## EF hand family protein, expressed (LOC_Os03g29770), Oryza sativa

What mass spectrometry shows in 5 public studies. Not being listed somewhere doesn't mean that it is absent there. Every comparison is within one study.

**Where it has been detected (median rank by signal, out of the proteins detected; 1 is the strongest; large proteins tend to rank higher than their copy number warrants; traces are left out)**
- shoot (Oryza sativa with Rhizoctonia solani): #300 of 4300 (1 study)
- shoot: #340 of 4300 (1 study)
- seedling: #470 of 4200 (1 study)
- leaf: #580 of 2900 (3 studies, 170 to 3200)
- leaf (Oryza sativa with Magnaporthe oryzae): #1500 of 2300 (1 study)

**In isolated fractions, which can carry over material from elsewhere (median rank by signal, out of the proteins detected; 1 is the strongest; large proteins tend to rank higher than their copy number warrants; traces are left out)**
- shoot, extracellular vesicles (Oryza sativa with Rhizoctonia solani): #310 of 3300 (1 study)
- shoot, extracellular vesicles: #450 of 3900 (1 study)